## SAOUHSC_00137, ABC transporter substrate-binding protein, Staphylococcus aureus [Q2G1I5]

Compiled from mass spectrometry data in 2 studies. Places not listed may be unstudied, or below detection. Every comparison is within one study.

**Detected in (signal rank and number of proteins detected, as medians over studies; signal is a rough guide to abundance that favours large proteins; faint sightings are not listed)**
cultured cells | rank 870 of 1400 (1 study)

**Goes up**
ciprofloxacin-resistant Staphylococcus aureus (strain NCTC 8325 background) vs ciprofloxacin-sensitive Staphylococcus aureus (strain NCTC 8325 background); ciprofloxacin-resistant vs ciprofloxacin-sensitive strain, both in TSB medium: quantified only in Cip-R TSB (n=3)

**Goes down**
ciprofloxacin-resistant Staphylococcus aureus (strain NCTC 8325 background); A549 cell infection environment vs TSB medium: 3x (n=3)
Staphylococcus aureus USA300 JE2 strains grown in Mueller-Hinton broth; monensin-resistant mutant 2 vs susceptible parent strain: 1.8x (n=2)
Staphylococcus aureus USA300 JE2 strains grown in Mueller-Hinton broth; monensin-resistant mutant 4 vs susceptible parent strain: 1.5x (n=2)